3-Aminoisobutyric acid

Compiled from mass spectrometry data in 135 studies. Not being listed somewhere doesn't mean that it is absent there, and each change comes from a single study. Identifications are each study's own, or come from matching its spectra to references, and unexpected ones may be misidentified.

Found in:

  blood plasma (Homo sapiens); 26 studies
  blood serum (Homo sapiens); 10 studies
  liver (Mus musculus); 9 studies
  urine (Homo sapiens); 7 studies
  blood serum (Mus musculus); 6 studies
  feces (Homo sapiens); 4 studies
  feces (Mus musculus); 4 studies
  cecal contents (Mus musculus); 4 studies
  heart (Mus musculus); 4 studies
  liver (Homo sapiens); 3 studies
  skeletal muscle (Bos taurus); 2 studies
  whole body (Drosophila melanogaster); 2 studies
  left ventricle (Homo sapiens); 2 studies
  blood plasma (Mus musculus); 2 studies
  urine (Mus musculus); 2 studies
  colon contents (Mus musculus); 2 studies
  hippocampus (Rattus norvegicus); 2 studies
  feces (microbial community with Homo sapiens); 2 studies
  eggs (Aedes albopictus); 1 study
  inflorescence (Arabidopsis thaliana); 1 study
  leaf (Arabidopsis thaliana); 1 study
  root (Arabidopsis thaliana); 1 study
  cultured cells (Beauveria bassiana); 1 study
  blood plasma (Bos taurus); 1 study
  uterine fluid (Bos taurus); 1 study
  whole animal (Caenorhabditis elegans); 1 study
  cultured cells (Candida albicans); 1 study
  MDCK cells (Canis lupus familiaris); 1 study
  cultured cells (Chlamydomonas reinhardtii); 1 study
  head (Drosophila melanogaster); 1 study
  whole body (Drosophila pseudoobscura); 1 study
  whole body (Drosophila sechellia); 1 study
  whole body (Drosophila simulans); 1 study
  feces (Felis catus); 1 study
  scalp (Homo sapiens); 1 study
  keratinocytes (Homo sapiens); 1 study
  melanoma cells (Homo sapiens); 1 study
  bone marrow plasma (Homo sapiens); 1 study
  cerebrospinal fluid (Homo sapiens); 1 study
  skeletal muscle (Homo sapiens); 1 study
  PC-3 cells (Homo sapiens); 1 study
  skin fibroblasts (Homo sapiens); 1 study
  blood serum (Homo sapiens with Plasmodium falciparum); 1 study
  hPSC-derived Schwann cells (Homo sapiens); 1 study
  amniotic fluid (Homo sapiens); 1 study
  esophagus (Homo sapiens); 1 study
  xenograft tumor (Homo sapiens with Mus musculus); 1 study
  HEK293 cells (Homo sapiens); 1 study
  HEK293T cells (Homo sapiens); 1 study
  IMR-90 cells (Homo sapiens); 1 study
  right atrium (Homo sapiens); 1 study
  right ventricle (Homo sapiens); 1 study
  pupa (Megachile rotundata); 1 study
  cecal contents (Mesocricetus auratus); 1 study
  juvenile (Metacarcinus magister); 1 study
  feces (Mus musculus with Bacteroides acidifaciens); 1 study
  feces (Mus musculus with Clostridia); 1 study
  feces (Mus musculus with Escherichia coli); 1 study
  gastrocnemius muscle (Mus musculus); 1 study
  kidney (Mus musculus); 1 study
  soleus muscle (Mus musculus); 1 study
  blood serum (Mus musculus with Pseudomonas aeruginosa); 1 study
  kidney cortex (Mus musculus); 1 study
  bone marrow-derived macrophages (Mus musculus); 1 study
  brain (Mus musculus); 1 study
  cecal contents (Mus musculus with Clostridium sporogenes); 1 study
  feces (Mus musculus with Clostridium sporogenes); 1 study
  cecal contents (Mus musculus with Bacteroides thetaiotaomicron with Clostridium sporogenes with Escherichia coli); 1 study
  cecal contents (Mus musculus with Bacteroides thetaiotaomicron with Clostridium sporogenes with Escherichia coli with Clostridioides difficile); 1 study
  urine (Mus musculus with Bacteroides thetaiotaomicron with Collinsella aerofaciens with Eubacterium rectale with Parabacteroides distasonis with Edwardsiella tarda); 1 study
  urine (Mus musculus with Bacteroides thetaiotaomicron with Collinsella aerofaciens with Eubacterium rectale with Parabacteroides distasonis with Edwardsiella tarda with Clostridium sporogenes); 1 study
  retina (Mus musculus); 1 study
  retinal pigment epithelium (Mus musculus); 1 study
  cecum (Mus musculus); 1 study
  cerebrospinal fluid (Mus musculus); 1 study
  cultured kidney cells (Mus musculus); 1 study
  colon mucosa (Mus musculus); 1 study
  stomach contents (Mus musculus); 1 study
  proximal small intestine contents (Mus musculus); 1 study
  lung tumor-derived cell lines (Mus musculus); 1 study
  3T3-L1 cells (Mus musculus); 1 study
  colon (Mus musculus); 1 study
  cultured cells (Mycobacterium tuberculosis); 1 study
  rumen fluid (Ovis aries); 1 study
  kidney cortex (Rattus norvegicus); 1 study
  kidney outer medulla (Rattus norvegicus); 1 study
  urine (Rattus norvegicus); 1 study
  amniotic fluid (Rattus norvegicus); 1 study
  right ventricle (Rattus norvegicus); 1 study
  kidney (Rattus norvegicus); 1 study
  lung (Rattus norvegicus); 1 study
  liver (Rattus norvegicus); 1 study
  cerebral cortex (Rattus norvegicus); 1 study
  cultured cells (Saccharomyces cerevisiae); 1 study
  feces (Sus scrofa); 1 study
  feces (Sus scrofa with Escherichia coli); 1 study
  skeletal muscle (Sus scrofa); 1 study
  cultured cells (Synechococcus elongatus); 1 study
  tadpole (Xenopus tropicalis); 1 study
  whole tadpole (Xenopus tropicalis); 1 study
  gut (microbial community with Mus musculus); 1 study
  cecal contents (microbial community with Mus musculus); 1 study
  feces (microbial community with Mus musculus); 1 study
  feces (microbial community with Canis lupus familiaris); 1 study

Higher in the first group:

  luminal contents of the cecum of C57BL/6 mice | amoxicillin vs vehicle | 3.6x (n=6)
  feces of healthy adult domestic shorthair cats | clindamycin with synbiotic (days 26-28) vs baseline | 5.1x (n=8)
  stool of people with primary Clostridioides difficile infection | week 4 vs week 1 after diagnosis | 2.4x (n=36)
  human feces | colorectal adenoma vs healthy controls | 2.4x (n=30)
  human feces | colorectal cancer vs healthy controls | 2.4x (n=30)
  heart tissue of mice | transverse aortic constriction vs sham surgery, both on vehicle | 2.7x (n=4)
  whole pupae of the alfalfa leafcutting bee Megachile rotundata | melanized pupae vs red-eye pupae | 1.9x (n=20)
  urine of patients with lung cancer | last week before death vs more than 12 weeks before death | 1.6x (n=25)

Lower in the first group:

  serum of adult people | Crohn disease vs non-IBD controls | 1.9x (n=20)
  serum of adult people | Crohn disease vs ulcerative colitis | 1.7x (n=20)
  cecal contents of adult C57BL/6 mice | streptomycin treatment vs untreated | quantified only in Cecum control (n=4)
  brain cortex of rats | post-stroke depression model vs sham operation | 1.6x (n=6)
  esophageal mucosa tissue from people with or without esophageal squamous cell carcinoma | early stage ESCC tumour vs normal tissue | 3.7x (n=16)
  feces of germ-free C57BL/6 mice | Bacteroides acidifaciens colonization vs germ-free | 2.2x (n=4)
  feces of germ-free C57BL/6 mice | Clostridia consortium colonization vs germ-free | 2.3x (n=4)
  feces of germ-free C57BL/6 mice | Escherichia coli colonization vs germ-free | 7.1x (n=3)
  feces of healthy adult domestic shorthair research cats | clindamycin with synbiotic (end of 21-day treatment) vs baseline | 6.3x (n=7)
  feces of gnotobiotic C57BL/6 mice colonized with ulcerative colitis patient gut microbiota | healthy human fecal microbiota transplantation vs untreated | 8.3x (n=9)
  heart of symptomatic mice | CHCHD10 S59L/+ knock-in vs wild type | 3.8x (n=12)
  skeletal muscle biopsies from human patients | pancreatic cancer with weight loss (cachexia) vs control | 1.9x (n=10)
  whole Caenorhabditis elegans worms | fasting for 4 hours vs fed ad libitum | 29x (n=3)